== IntS9 (Integrator complex subunit 9) in Drosophila melanogaster ==

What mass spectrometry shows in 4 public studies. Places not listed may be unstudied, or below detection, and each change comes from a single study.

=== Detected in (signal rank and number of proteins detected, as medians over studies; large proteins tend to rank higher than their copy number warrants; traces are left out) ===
- preblastoderm embryo extract — no. 1500 of 2500 (1 study)
- prepupa — no. 4500 of 6900 (1 study)

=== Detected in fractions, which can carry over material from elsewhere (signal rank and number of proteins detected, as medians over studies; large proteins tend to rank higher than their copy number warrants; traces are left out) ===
- embryo, nucleus — no. 800 of 3600 (1 study)

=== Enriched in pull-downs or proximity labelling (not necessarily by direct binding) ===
- anti-FLAG pull-downs from nuclear extracts of Drosophila S2 cells | FLAG-dIntS13 wild-type pull-down vs naive cells pull-down | 20x (n=3)